== Sun3 (SUN domain-containing protein 3) in Mus musculus ==

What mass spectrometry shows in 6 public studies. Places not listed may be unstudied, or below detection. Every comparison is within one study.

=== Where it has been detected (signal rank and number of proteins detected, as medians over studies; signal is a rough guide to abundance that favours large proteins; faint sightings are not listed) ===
- round spermatids — rank 2900 of 6100 (2 studies, 2400 to 3500)
- testis — rank 3100 of 5900 (3 studies, 3000 to 3600)

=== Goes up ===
- sorted male germ cells from mouse testis | round spermatids vs late diplotene spermatocytes | quantified only in Round spermatids (n=3)
- sorted male germ cells from mouse testis | zygotene vs leptotene spermatocytes | quantified only in Zygotene (n=3)

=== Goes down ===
- testes of adult mice | Mov10l1 conditional knockout vs littermate control | 7.3-fold (n=5)
- testis of six-week-old male C57 mice | NHWD870 (4 mg/kg, 3 weeks) vs untreated | 2-fold (n=3)